# A0A287EXJ0 Dihydrolipoyl dehydrogenase in Hordeum vulgare

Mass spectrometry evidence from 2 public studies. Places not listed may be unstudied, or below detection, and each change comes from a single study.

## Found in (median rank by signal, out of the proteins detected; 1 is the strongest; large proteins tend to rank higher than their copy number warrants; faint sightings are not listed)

* root [no. 220 of 1900 (1 study)]
* shoot [no. 280 of 1800 (1 study)]
* root tip [no. 700 of 3900 (1 study)]